Title: Protein content of untreated C2C12 mouse myoblasts (1 to 427 of 1710)

C2C12 is a mouse myoblast line that proliferates in high-serum medium and fuses into multinucleated myotubes when serum is lowered, which makes it a standard model of skeletal muscle differentiation. These are the untreated control cells from a study of mild endoplasmic reticulum stress. In the treated groups, stress was induced with tunicamycin, which blocks N-linked glycosylation and triggers the unfolded protein response, sometimes together with an inhibitor of the stress kinase PERK.

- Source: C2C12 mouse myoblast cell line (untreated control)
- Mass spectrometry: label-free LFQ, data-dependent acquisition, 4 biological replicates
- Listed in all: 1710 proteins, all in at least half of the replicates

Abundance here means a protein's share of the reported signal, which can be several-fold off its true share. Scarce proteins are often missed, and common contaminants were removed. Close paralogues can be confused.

rank,gene name,protein,abundance (%),seen in
1,Actg1/Actb,"Actin, cytoplasmic 2",11,4/4
2,Pkm,Pyruvate kinase PKM,3.3,4/4
3,Actc1/Acta1,"Actin, alpha cardiac muscle 1",2.7,4/4
4,Eno1,Alpha-enolase,2.4,4/4
5,Tuba1b,Tubulin alpha-1B chain,1.9,4/4
6,Vim,Vimentin,1.8,4/4
7,Ywhae,14-3-3 protein epsilon,1.8,4/4
8,Ldha,L-lactate dehydrogenase A chain,1.4,4/4
9,Tubb5,Tubulin beta-5 chain,1.4,4/4
10,Cfl1,Cofilin-1,1.2,4/4
11,Tpi1,Triosephosphate isomerase,1.1,4/4
12,Eef1a1,Elongation factor 1-alpha 1,1.1,4/4
13,Ywhaz,14-3-3 protein zeta/delta,1.1,4/4
14,Pfn1,Profilin-1,1,4/4
15,Hsp90ab1,Heat shock protein HSP 90-beta,1,4/4
16,Gapdh,Glyceraldehyde-3-phosphate dehydrogenase,0.92,4/4
17,S100a11,Protein S100-A11,0.83,4/4
18,Pgam1,Phosphoglycerate mutase 1,0.83,4/4
19,Hspb1,Heat shock protein beta-1,0.81,4/4
20,Calr,Calreticulin,0.74,4/4
21,Ppia,Peptidyl-prolyl cis-trans isomerase A,0.71,4/4
22,Rps27a/Ubb/Ubc,Ubiquitin-ribosomal protein eS31 fusion protein,0.66,4/4
23,Arhgdia,Rho GDP-dissociation inhibitor 1,0.66,4/4
24,Hspa5,Endoplasmic reticulum chaperone BiP,0.64,4/4
25,Hspa8,Heat shock cognate 71 kDa protein,0.62,4/4
26,Anxa2,Annexin A2,0.6,4/4
27,Set,Protein SET,0.58,4/4
28,S100a4,Protein S100-A4,0.56,4/4
29,S100a6,Protein S100-A6,0.54,3/4
30,Eef2,Elongation factor 2,0.53,4/4
31,Nme1,Nucleoside diphosphate kinase A,0.52,4/4
32,Vcp,Transitional endoplasmic reticulum ATPase,0.52,4/4
33,Tpm2,Tropomyosin beta chain,0.5,4/4
34,Lgals1,Galectin-1,0.49,4/4
35,Aldoa,Fructose-bisphosphate aldolase A,0.41,4/4
36,Prdx2,Peroxiredoxin-2,0.41,4/4
37,Pgk1,Phosphoglycerate kinase 1,0.39,4/4
38,Rplp1,Large ribosomal subunit protein P1,0.39,4/4
39,Hsp90aa1,Heat shock protein HSP 90-alpha,0.38,4/4
40,Nap1l1,Nucleosome assembly protein 1-like 1,0.38,4/4
41,Flna,Filamin-A,0.37,4/4
42,Tpt1,Translationally-controlled tumor protein,0.37,4/4
43,Mdh2,"Malate dehydrogenase, mitochondrial",0.37,4/4
44,Ywhaq,14-3-3 protein theta,0.34,4/4
45,Tagln2,Transgelin-2,0.34,4/4
46,Calm3/Calm2/Calm1,Calmodulin-3,0.33,4/4
47,Ptma,Prothymosin alpha,0.32,4/4
48,Hint1,Adenosine 5'-monophosphoramidase HINT1,0.32,4/4
49,Rpsa,Small ribosomal subunit protein uS2,0.32,4/4
50,Anxa5,Annexin A5,0.32,4/4
51,H2ac12/H2aj/H2ac15/…,Histone H2A type 1-H,0.31,4/4
52,Anxa6,Annexin A6,0.31,4/4
53,Eno3,Beta-enolase,0.31,4/4
54,Tpm4,Tropomyosin alpha-4 chain,0.3,4/4
55,Anxa3,Annexin A3,0.3,4/4
56,Rplp2,Large ribosomal subunit protein P2,0.29,4/4
57,Ran,GTP-binding nuclear protein Ran,0.28,4/4
58,Cs,"Citrate synthase, mitochondrial",0.28,4/4
59,Prdx4,Peroxiredoxin-4,0.28,4/4
60,Rps26,Small ribosomal subunit protein eS26,0.28,4/4
61,Rpl23,Large ribosomal subunit protein uL14,0.27,4/4
62,Ncl,Nucleolin,0.26,4/4
63,Hspa9,"Stress-70 protein, mitochondrial",0.25,4/4
64,Prdx1,Peroxiredoxin-1,0.25,4/4
65,Pdia3,Protein disulfide-isomerase A3,0.25,4/4
66,Nme2,Nucleoside diphosphate kinase B,0.25,4/4
67,Anxa1,Annexin A1,0.25,4/4
68,P4hb,Protein disulfide-isomerase,0.24,4/4
69,Rps7,Small ribosomal subunit protein eS7,0.24,4/4
70,Hsp90b1,Endoplasmin,0.24,4/4
71,Bclaf1,Bcl-2-associated transcription factor 1,0.24,4/4
72,Npm1,Nucleophosmin,0.23,4/4
73,Actn4,Alpha-actinin-4,0.23,4/4
74,S100a10,Protein S100-A10,0.22,4/4
75,Prep,Prolyl endopeptidase,0.22,4/4
76,Msn,Moesin,0.21,4/4
77,Rps15,Small ribosomal subunit protein uS19,0.21,4/4
78,Ywhag,14-3-3 protein gamma,0.21,4/4
79,Gpi,Glucose-6-phosphate isomerase,0.21,4/4
80,Rpl4,Large ribosomal subunit protein uL4,0.21,4/4
81,Clic1,Chloride intracellular channel protein 1,0.2,4/4
82,Rps4x,Small ribosomal subunit protein eS4,0.2,4/4
83,Txn,Thioredoxin,0.2,4/4
84,Rps16,Small ribosomal subunit protein uS9,0.2,4/4
85,Hnrnpk,Heterogeneous nuclear ribonucleoprotein K,0.2,4/4
86,Serbp1,SERPINE1 mRNA-binding protein 1,0.2,4/4
87,Pdia6,Protein disulfide-isomerase A6,0.2,4/4
88,Hspe1,"10 kDa heat shock protein, mitochondrial",0.19,4/4
89,Rps28,Small ribosomal subunit protein eS28,0.19,4/4
90,Rps3a,Small ribosomal subunit protein eS1,0.19,4/4
91,Pebp1,Phosphatidylethanolamine-binding protein 1,0.18,4/4
92,Btf3,Transcription factor BTF3,0.18,4/4
93,Ywhab,14-3-3 protein beta/alpha,0.18,4/4
94,Flnc,Filamin-C,0.18,4/4
95,Hnrnph1,Heterogeneous nuclear ribonucleoprotein H,0.18,4/4
96,Calu,Calumenin,0.17,4/4
97,Rpl6,Large ribosomal subunit protein eL6,0.17,4/4
98,Psat1,Phosphoserine aminotransferase,0.17,4/4
99,Rps3,Small ribosomal subunit protein uS3,0.17,4/4
100,Atic,Bifunctional purine biosynthesis protein ATIC,0.17,4/4
101,Cryab,Alpha-crystallin B chain,0.17,4/4
102,Mtap,S-methyl-5'-thioadenosine phosphorylase,0.16,4/4
103,Mif,Macrophage migration inhibitory factor,0.16,4/4
104,Rpl7a,Large ribosomal subunit protein eL8,0.16,4/4
105,Hspd1,"60 kDa heat shock protein, mitochondrial",0.16,4/4
106,Rpl31,Large ribosomal subunit protein eL31,0.16,4/4
107,Dstn,Destrin,0.16,4/4
108,Rps8,Small ribosomal subunit protein eS8,0.16,4/4
109,Sod1,Superoxide dismutase [Cu-Zn],0.16,4/4
110,Capg,Macrophage-capping protein,0.16,4/4
111,Banf1,Barrier-to-autointegration factor,0.15,4/4
112,Tubb4b/Tubb4a,Tubulin beta-4B chain,0.15,4/4
113,Flnb,Filamin-B,0.15,4/4
114,Hnrnpab,Heterogeneous nuclear ribonucleoprotein A/B,0.15,4/4
115,Rps10,Small ribosomal subunit protein eS10,0.15,4/4
116,Ybx1,Y-box-binding protein 1,0.15,4/4
117,Tpm3,Tropomyosin alpha-3 chain,0.15,4/4
118,Hspa4,Heat shock 70 kDa protein 4,0.14,4/4
119,Rpl9,Large ribosomal subunit protein uL6,0.14,4/4
120,Uba1,Ubiquitin-like modifier-activating enzyme 1,0.14,4/4
121,Hnrnpf,Heterogeneous nuclear ribonucleoprotein F,0.14,4/4
122,Cct5,T-complex protein 1 subunit epsilon,0.14,4/4
123,Gars1,Glycine--tRNA ligase,0.14,4/4
124,Rad23b,UV excision repair protein RAD23 homolog B,0.14,4/4
125,Actn1,Alpha-actinin-1,0.14,4/4
126,Rps13,Small ribosomal subunit protein uS15,0.14,4/4
127,Ahcy,Adenosylhomocysteinase,0.14,4/4
128,Rpl7,Large ribosomal subunit protein uL30,0.14,4/4
129,Rps14,Small ribosomal subunit protein uS11,0.14,4/4
130,Eef1b,Elongation factor 1-beta,0.14,4/4
131,Cbx3,Chromobox protein homolog 3,0.14,4/4
132,Tpm1,Tropomyosin alpha-1 chain,0.13,4/4
133,Rpl8,Large ribosomal subunit protein uL2,0.13,4/4
134,Rpl18,Large ribosomal subunit protein eL18,0.13,4/4
135,Naca,Nascent polypeptide-associated complex subunit alpha,0.13,4/4
136,Rpl27a,Large ribosomal subunit protein uL15,0.13,4/4
137,Eef1d,Elongation factor 1-delta,0.13,4/4
138,Gsn,Gelsolin,0.13,4/4
139,Myh9,Myosin-9,0.13,4/4
140,Anxa11,Annexin A11,0.13,3/4
141,Rpl3,Large ribosomal subunit protein uL3,0.13,4/4
142,Esd,S-formylglutathione hydrolase,0.13,4/4
143,Dbi,Acyl-CoA-binding protein,0.13,4/4
144,Aldh2,"Aldehyde dehydrogenase, mitochondrial",0.13,4/4
145,Gstp1/Gstp2,Glutathione S-transferase P 1,0.13,4/4
146,Shmt2,"Serine hydroxymethyltransferase, mitochondrial",0.13,4/4
147,Cct3,T-complex protein 1 subunit gamma,0.13,4/4
148,Eef1g,Elongation factor 1-gamma,0.13,4/4
149,Lgals3,Galectin-3,0.13,4/4
150,Cct4,T-complex protein 1 subunit delta,0.13,4/4
151,Wdr1,WD repeat-containing protein 1,0.12,4/4
152,Cap1,Adenylyl cyclase-associated protein 1,0.12,4/4
153,Rps6,Small ribosomal subunit protein eS6,0.12,4/4
154,Tkt,Transketolase,0.12,4/4
155,Myl6,Myosin light polypeptide 6,0.12,4/4
156,Hnrnpa2b1,Heterogeneous nuclear ribonucleoproteins A2/B1,0.12,4/4
157,Tubb2a,Tubulin beta-2A chain,0.12,4/4
158,Rpl23a,Large ribosomal subunit protein uL23,0.12,4/4
159,Syncrip,Heterogeneous nuclear ribonucleoprotein Q,0.12,4/4
160,Hnrnpu,Heterogeneous nuclear ribonucleoprotein U,0.12,4/4
161,Prdx5,"Peroxiredoxin-5, mitochondrial",0.11,4/4
162,Hist1h2bp/H2bc12/H2bc4/…,Histone H2B type 1-P,0.11,4/4
163,Rplp0,Large ribosomal subunit protein uL10,0.11,4/4
164,Ptms,Parathymosin,0.11,4/4
165,Gstm1,Glutathione S-transferase Mu 1,0.11,4/4
166,Glo1,Lactoylglutathione lyase,0.11,4/4
167,Rack1,Small ribosomal subunit protein RACK1,0.11,4/4
168,Rps2,Small ribosomal subunit protein uS5,0.11,4/4
169,Eif4a1,Eukaryotic initiation factor 4A-I,0.11,4/4
170,Serpinb6,Serpin B6,0.11,4/4
171,Stip1,Stress-induced-phosphoprotein 1,0.11,4/4
172,Rabep1,Rab GTPase-binding effector protein 1,0.11,4/4
173,Gdi2,Rab GDP dissociation inhibitor beta,0.11,4/4
174,Arf3/Arf1/Arf2,ADP-ribosylation factor 3,0.11,4/4
175,Eif5a,Eukaryotic translation initiation factor 5A-1,0.11,4/4
176,Ptbp1,Polypyrimidine tract-binding protein 1,0.1,4/4
177,Aco2,"Aconitate hydratase, mitochondrial",0.1,4/4
178,Aprt,Adenine phosphoribosyltransferase,0.1,4/4
179,Rps24,Small ribosomal subunit protein eS24,0.1,4/4
180,Hyou1,Hypoxia up-regulated protein 1,0.1,4/4
181,Vcl,Vinculin,0.1,4/4
182,Ssb,Lupus La protein homolog,0.1,4/4
183,Stmn1,Stathmin,0.1,4/4
184,Got2,"Aspartate aminotransferase, mitochondrial",0.1,4/4
185,Rps17,Small ribosomal subunit protein eS17,0.1,4/4
186,Ywhah,14-3-3 protein eta,0.1,4/4
187,Nes,Nestin,0.1,4/4
188,Rps9,Small ribosomal subunit protein uS4,0.099,4/4
189,Rpl21,Large ribosomal subunit protein eL21,0.099,4/4
190,Got1,"Aspartate aminotransferase, cytoplasmic",0.098,4/4
191,Mdh1,"Malate dehydrogenase, cytoplasmic",0.097,4/4
192,Dpysl2,Dihydropyrimidinase-related protein 2,0.097,4/4
193,Psma6,Proteasome subunit alpha type-6,0.096,4/4
194,Rpl10/Rpl10l,Large ribosomal subunit protein uL16,0.096,4/4
195,Rps19,Small ribosomal subunit protein eS19,0.096,4/4
196,Dpysl3,Dihydropyrimidinase-related protein 3,0.095,4/4
197,Cct2,T-complex protein 1 subunit beta,0.095,4/4
198,Rps15a,Small ribosomal subunit protein uS8,0.095,4/4
199,Hnrnpa1,Heterogeneous nuclear ribonucleoprotein A1,0.091,4/4
200,Vat1,Synaptic vesicle membrane protein VAT-1 homolog,0.091,4/4
201,Tbca,Tubulin-specific chaperone A,0.091,4/4
202,Nars1,"Asparagine--tRNA ligase, cytoplasmic",0.09,4/4
203,Rpl13,Large ribosomal subunit protein eL13,0.09,4/4
204,Map4,Microtubule-associated protein 4,0.089,4/4
205,Prdx6,Peroxiredoxin-6,0.088,4/4
206,Psmb1,Proteasome subunit beta type-1,0.088,4/4
207,Psmb2,Proteasome subunit beta type-2,0.088,4/4
208,Rpl11,Large ribosomal subunit protein uL5,0.088,4/4
209,Pgd,"6-phosphogluconate dehydrogenase, decarboxylating",0.087,4/4
210,Psmb3,Proteasome subunit beta type-3,0.087,4/4
211,Atp5f1b,"ATP synthase F(1) complex catalytic subunit beta, mitochondrial",0.087,4/4
212,Rps5,Small ribosomal subunit protein uS7,0.086,4/4
213,C1qbp,"Complement component 1 Q subcomponent-binding protein, mitochondrial",0.086,4/4
214,Ahsa1,Activator of 90 kDa heat shock protein ATPase homolog 1,0.086,4/4
215,Des,Desmin,0.086,4/4
216,Tcp1,T-complex protein 1 subunit alpha,0.085,4/4
217,Acat2,"Acetyl-CoA acetyltransferase, cytosolic",0.085,4/4
218,Txnl1,Thioredoxin-like protein 1,0.085,4/4
219,Chmp4b,Charged multivesicular body protein 4b,0.084,4/4
220,Srsf7,Serine/arginine-rich splicing factor 7,0.083,4/4
221,Eif4ebp1,Eukaryotic translation initiation factor 4E-binding protein 1,0.083,4/4
222,Rpl35,Large ribosomal subunit protein uL29,0.083,4/4
223,Rpl14,Large ribosomal subunit protein eL14,0.083,4/4
224,Tubb6,Tubulin beta-6 chain,0.083,4/4
225,Asns,Asparagine synthetase [glutamine-hydrolyzing],0.083,4/4
226,Rps18,Small ribosomal subunit protein uS13,0.082,4/4
227,Ranbp1,Ran-specific GTPase-activating protein,0.081,4/4
228,Septin2,Septin-2,0.081,4/4
229,Rnh1,Ribonuclease inhibitor,0.081,4/4
230,St13,Hsc70-interacting protein,0.08,4/4
231,Ugdh,UDP-glucose 6-dehydrogenase,0.079,4/4
232,Myl12b,Myosin regulatory light chain 12B,0.079,4/4
233,Rpl13a,Large ribosomal subunit protein uL13,0.077,4/4
234,Lrrc9,Leucine-rich repeat-containing protein 9,0.076,4/4
235,Tars1,"Threonine--tRNA ligase 1, cytoplasmic",0.076,4/4
236,Rps25,Small ribosomal subunit protein eS25,0.076,4/4
237,Cct6a,T-complex protein 1 subunit zeta,0.075,4/4
238,Ube2n,Ubiquitin-conjugating enzyme E2 N,0.075,4/4
239,Septin7,Septin-7,0.075,4/4
240,Actr3,Actin-related protein 3,0.075,4/4
241,Hmgb1,High mobility group protein B1,0.074,4/4
242,Nedd4,E3 ubiquitin-protein ligase NEDD4,0.074,4/4
243,Rps23,Small ribosomal subunit protein uS12,0.074,4/4
244,Clic4,Chloride intracellular channel protein 4,0.073,4/4
245,Anp32b,Acidic leucine-rich nuclear phosphoprotein 32 family member B,0.072,4/4
246,Zyx,Zyxin,0.072,4/4
247,Prmt1,Protein arginine N-methyltransferase 1,0.072,4/4
248,Psmd3,26S proteasome non-ATPase regulatory subunit 3,0.071,4/4
249,Ppa1,Inorganic pyrophosphatase,0.071,4/4
250,Rpl10a,Large ribosomal subunit protein uL1,0.071,4/4
251,Serpinh1,Serpin H1,0.07,4/4
252,Psma5,Proteasome subunit alpha type-5,0.07,4/4
253,Anxa4,Annexin A4,0.07,4/4
254,Kpnb1,Importin subunit beta-1,0.069,4/4
255,Hnrnpa3,Heterogeneous nuclear ribonucleoprotein A3,0.069,4/4
256,Pdia4,Protein disulfide-isomerase A4,0.068,4/4
257,Marcks,Myristoylated alanine-rich C-kinase substrate,0.068,4/4
258,Sh3bgrl3,SH3 domain-binding glutamic acid-rich-like protein 3,0.068,4/4
259,Acot7,Cytosolic acyl coenzyme A thioester hydrolase,0.068,4/4
260,Psmb7,Proteasome subunit beta type-7,0.067,4/4
261,Jpt1,Jupiter microtubule associated homolog 1,0.067,4/4
262,Psma7,Proteasome subunit alpha type-7,0.067,4/4
263,Oat,"Ornithine aminotransferase, mitochondrial",0.067,4/4
264,Me2,"NAD-dependent malic enzyme, mitochondrial",0.067,4/4
265,Hdgf,Hepatoma-derived growth factor,0.067,4/4
266,Pcna,Proliferating cell nuclear antigen,0.066,4/4
267,Snrpe,Small nuclear ribonucleoprotein E,0.066,4/4
268,Pafah1b2,Platelet-activating factor acetylhydrolase IB subunit alpha2,0.066,4/4
269,Fh,"Fumarate hydratase, mitochondrial",0.066,4/4
270,Rpl24,Large ribosomal subunit protein eL24,0.066,4/4
271,Rpl17,Large ribosomal subunit protein uL22,0.065,4/4
272,Rpl35a,Large ribosomal subunit protein eL33,0.065,4/4
273,Rpl19,Large ribosomal subunit protein eL19,0.064,4/4
274,Dnaja2,DnaJ homolog subfamily A member 2,0.064,4/4
275,Oxct1,"Succinyl-CoA:3-ketoacid coenzyme A transferase 1, mitochondrial",0.064,4/4
276,Fscn1,Fascin,0.064,4/4
277,Rps20,Small ribosomal subunit protein uS10,0.064,4/4
278,Ppp1ca,Serine/threonine-protein phosphatase PP1-alpha catalytic subunit,0.063,4/4
279,Rpl27,Large ribosomal subunit protein eL27,0.062,4/4
280,Rpl5,Large ribosomal subunit protein uL18,0.062,4/4
281,Cct8,T-complex protein 1 subunit theta,0.062,4/4
282,Rpl12,Large ribosomal subunit protein uL11,0.062,4/4
283,Snrpd1,Small nuclear ribonucleoprotein Sm D1,0.062,4/4
284,Pa2g4,Proliferation-associated protein 2G4,0.061,4/4
285,Cast,Calpastatin,0.061,4/4
286,Poldip2,Polymerase delta-interacting protein 2,0.061,4/4
287,Akr1b1,Aldo-keto reductase family 1 member B1,0.061,4/4
288,Txndc5,Thioredoxin domain-containing protein 5,0.061,4/4
289,Gsta4,Glutathione S-transferase A4,0.061,4/4
290,Adh5,Alcohol dehydrogenase class-3,0.061,4/4
291,Rpl30,Large ribosomal subunit protein eL30,0.06,4/4
292,Psmc3,26S proteasome regulatory subunit 6A,0.06,4/4
293,Skp1,S-phase kinase-associated protein 1,0.06,4/4
294,Ctsd,Cathepsin D,0.06,4/4
295,Pcbp1,Poly(rC)-binding protein 1,0.06,4/4
296,Cdc37,Hsp90 co-chaperone Cdc37,0.059,4/4
297,Idi1,Isopentenyl-diphosphate Delta-isomerase 1,0.059,4/4
298,Impdh2,Inosine-5'-monophosphate dehydrogenase 2,0.059,4/4
299,Me1,NADP-dependent malic enzyme,0.059,4/4
300,Psmc6,26S proteasome regulatory subunit 10B,0.059,4/4
301,Psma2,Proteasome subunit alpha type-2,0.058,4/4
302,Mtpn,Myotrophin,0.058,4/4
303,Dars1,"Aspartate--tRNA ligase, cytoplasmic",0.058,4/4
304,Ube2l3,Ubiquitin-conjugating enzyme E2 L3,0.058,4/4
305,Wars1,"Tryptophan--tRNA ligase, cytoplasmic",0.058,4/4
306,Srsf2,Serine/arginine-rich splicing factor 2,0.058,4/4
307,Ola1,Obg-like ATPase 1,0.057,4/4
308,Rps27l,Small ribosomal subunit protein eS27-like,0.057,4/4
309,Cct7,T-complex protein 1 subunit eta,0.057,4/4
310,Anp32e,Acidic leucine-rich nuclear phosphoprotein 32 family member E,0.057,4/4
311,Ppp2ca,Serine/threonine-protein phosphatase 2A catalytic subunit alpha isoform,0.056,4/4
312,Dcps,m7GpppX diphosphatase,0.056,4/4
313,Pabpc1,Polyadenylate-binding protein 1,0.056,4/4
314,Crk,Adapter molecule crk,0.055,4/4
315,Rps11,Small ribosomal subunit protein uS17,0.055,4/4
316,Ppp2r1a,Serine/threonine-protein phosphatase 2A 65 kDa regulatory subunit A alpha isoform,0.055,4/4
317,H4c1,Histone H4,0.055,4/4
318,Psmb4,Proteasome subunit beta type-4,0.055,4/4
319,G6pdx,Glucose-6-phosphate 1-dehydrogenase X,0.054,4/4
320,Sars1,"Serine--tRNA ligase, cytoplasmic",0.054,4/4
321,Strap,Serine-threonine kinase receptor-associated protein,0.054,4/4
322,Fkbp10,Peptidyl-prolyl cis-trans isomerase FKBP10,0.054,4/4
323,Srm,Spermidine synthase,0.053,4/4
324,Psmd2,26S proteasome non-ATPase regulatory subunit 2,0.053,4/4
325,Rars1,"Arginine--tRNA ligase, cytoplasmic",0.053,4/4
326,Dlat,"Dihydrolipoyllysine-residue acetyltransferase component of pyruvate dehydrogenase complex, mitochondrial",0.053,4/4
327,Eif2s1,Eukaryotic translation initiation factor 2 subunit 1,0.052,4/4
328,Ppib,Peptidyl-prolyl cis-trans isomerase B,0.052,4/4
329,Psma1,Proteasome subunit alpha type-1,0.052,4/4
330,Usp5,Ubiquitin carboxyl-terminal hydrolase 5,0.052,4/4
331,Glud1,"Glutamate dehydrogenase 1, mitochondrial",0.051,4/4
332,Psmb6,Proteasome subunit beta type-6,0.051,4/4
333,Phgdh,D-3-phosphoglycerate dehydrogenase,0.051,4/4
334,Fabp5,Fatty acid-binding protein 5,0.051,4/4
335,Twf1,Twinfilin-1,0.051,4/4
336,Rpl26,Large ribosomal subunit protein uL24,0.051,4/4
337,Rpl15,Large ribosomal subunit protein eL15,0.051,4/4
338,Ugp2,UTP--glucose-1-phosphate uridylyltransferase,0.05,4/4
339,Ezr,Ezrin,0.05,4/4
340,Sumo2,Small ubiquitin-related modifier 2,0.05,4/4
341,Gsta1/Gsta2,Glutathione S-transferase A1,0.049,4/4
342,Acly,ATP-citrate synthase,0.049,4/4
343,Akr7a2,Aflatoxin B1 aldehyde reductase member 2,0.049,3/4
344,Tuba4a,Tubulin alpha-4A chain,0.049,4/4
345,Cstb,Cystatin-B,0.048,4/4
346,Npc2,NPC intracellular cholesterol transporter 2,0.048,4/4
347,Taldo1,Transaldolase,0.047,4/4
348,Rhoa,Transforming protein RhoA,0.047,4/4
349,Pck2,"Phosphoenolpyruvate carboxykinase [GTP], mitochondrial",0.047,4/4
350,Ptges3,Prostaglandin E synthase 3,0.046,4/4
351,Sptan1,"Spectrin alpha chain, non-erythrocytic 1",0.046,4/4
352,Rpl22,Large ribosomal subunit protein eL22,0.046,4/4
353,Elob,Elongin-B,0.045,4/4
354,Hsph1,Heat shock protein 105 kDa,0.045,4/4
355,Scpep1,Retinoid-inducible serine carboxypeptidase,0.045,4/4
356,Snrpd3,Small nuclear ribonucleoprotein Sm D3,0.045,4/4
357,Sae1,SUMO-activating enzyme subunit 1,0.045,4/4
358,Kars1,Lysine--tRNA ligase,0.045,4/4
359,Psmc2,26S proteasome regulatory subunit 7,0.045,4/4
360,Psmd7,26S proteasome non-ATPase regulatory subunit 7,0.045,4/4
361,Fasn,Fatty acid synthase,0.045,4/4
362,Rpl34,Large ribosomal subunit protein eL34,0.045,4/4
363,Pnp,Purine nucleoside phosphorylase,0.045,4/4
364,Eif3a,Eukaryotic translation initiation factor 3 subunit A,0.045,4/4
365,Sh3bgrl,Adapter Sh3bgrl,0.044,4/4
366,Alad,Delta-aminolevulinic acid dehydratase,0.044,4/4
367,Ube2v1,Ubiquitin-conjugating enzyme E2 variant 1,0.044,4/4
368,Psmc4,26S proteasome regulatory subunit 6B,0.044,4/4
369,Eif6,Eukaryotic translation initiation factor 6,0.044,4/4
370,Ddb1,DNA damage-binding protein 1,0.043,4/4
371,Pacsin2,Protein kinase C and casein kinase substrate in neurons protein 2,0.043,4/4
372,Dctn2,Dynactin subunit 2,0.043,4/4
373,Rad23a,UV excision repair protein RAD23 homolog A,0.043,4/4
374,Rpl28,Large ribosomal subunit protein eL28,0.043,4/4
375,Aars1,"Alanine--tRNA ligase, cytoplasmic",0.043,4/4
376,Psmc5,26S proteasome regulatory subunit 8,0.043,4/4
377,Ero1a,ERO1-like protein alpha,0.042,4/4
378,Lrrfip1,Leucine-rich repeat flightless-interacting protein 1,0.042,4/4
379,Dpy30,Protein dpy-30 homolog,0.042,4/4
380,Txnrd1,"Thioredoxin reductase 1, cytoplasmic",0.042,4/4
381,Actr1a,Alpha-centractin,0.042,4/4
382,Akr1a1,Aldo-keto reductase family 1 member A1,0.041,4/4
383,Nap1l4,Nucleosome assembly protein 1-like 4,0.041,4/4
384,Nsfl1c,NSFL1 cofactor p47,0.041,4/4
385,Snd1,Staphylococcal nuclease domain-containing protein 1,0.041,4/4
386,Psmd11,26S proteasome non-ATPase regulatory subunit 11,0.041,4/4
387,Rtn4,Reticulon-4,0.041,4/4
388,Nudc,Nuclear migration protein nudC,0.041,4/4
389,Lap3,Cytosol aminopeptidase,0.041,4/4
390,Ak2,"Adenylate kinase 2, mitochondrial",0.04,3/4
391,Ipo5,Importin-5,0.04,4/4
392,Rpl18a,Large ribosomal subunit protein eL20,0.04,4/4
393,Pls3,Plastin-3,0.04,4/4
394,Ddx3x/D1Pas1,ATP-dependent RNA helicase DDX3X,0.039,4/4
395,Yars1,"Tyrosine--tRNA ligase, cytoplasmic",0.039,4/4
396,Paics,Bifunctional phosphoribosylaminoimidazole carboxylase/phosphoribosylaminoimidazole succinocarboxamide synthetase,0.039,4/4
397,Capzb,F-actin-capping protein subunit beta,0.039,4/4
398,Psmd14,26S proteasome non-ATPase regulatory subunit 14,0.039,4/4
399,Atp5f1a,"ATP synthase F(1) complex subunit alpha, mitochondrial",0.039,4/4
400,Idh2,"Isocitrate dehydrogenase [NADP], mitochondrial",0.039,4/4
401,Tln1,Talin-1,0.039,4/4
402,Gsr,"Glutathione reductase, mitochondrial",0.038,4/4
403,Psmb5,Proteasome subunit beta type-5,0.038,4/4
404,Actr2,Actin-related protein 2,0.038,4/4
405,Psma4,Proteasome subunit alpha type-4,0.038,4/4
406,Plec,Plectin,0.038,4/4
407,Nutf2,Nuclear transport factor 2,0.038,3/4
408,Eprs1,Bifunctional glutamate/proline--tRNA ligase,0.038,4/4
409,Pbdc1,Protein PBDC1,0.038,4/4
410,Anp32a,Acidic leucine-rich nuclear phosphoprotein 32 family member A,0.037,4/4
411,Psmd1,26S proteasome non-ATPase regulatory subunit 1,0.037,4/4
412,Adprh,ADP-ribosylhydrolase ARH1,0.037,4/4
413,Tsn,Translin,0.037,4/4
414,Rbm3,RNA-binding protein 3,0.037,4/4
415,Eif3i,Eukaryotic translation initiation factor 3 subunit I,0.036,4/4
416,Dlst,"Dihydrolipoyllysine-residue succinyltransferase component of 2-oxoglutarate dehydrogenase complex, mitochondrial",0.036,4/4
417,Pfdn6,Prefoldin subunit 6,0.036,3/4
418,Tufm,"Elongation factor Tu, mitochondrial",0.036,4/4
419,Gdi1,Rab GDP dissociation inhibitor alpha,0.036,4/4
420,Acadl,"Long-chain specific acyl-CoA dehydrogenase, mitochondrial",0.036,4/4
421,Adss2,Adenylosuccinate synthetase isozyme 2,0.036,4/4
422,Eif3g,Eukaryotic translation initiation factor 3 subunit G,0.036,4/4
423,Cltc,Clathrin heavy chain 1,0.035,4/4
424,Cdc42,Cell division control protein 42 homolog,0.035,4/4
425,Psmd13,26S proteasome non-ATPase regulatory subunit 13,0.035,4/4
426,Capza1,F-actin-capping protein subunit alpha-1,0.035,4/4
427,Cuta,Protein CutA,0.035,4/4

Values are each protein's percentage share of the total measured signal, not absolute amounts. Cytoplasmic actin has the largest share, and pyruvate kinase, enolase, lactate dehydrogenase and triosephosphate isomerase are also high, which fits fast-growing cultured cells. A muscle-type alpha actin group, muscle tropomyosin beta and vimentin also rank high, consistent with myogenic precursors that are not yet fully differentiated. The ER chaperones BiP and calreticulin are also among the more abundant proteins, which gives a baseline for the stress response studied here.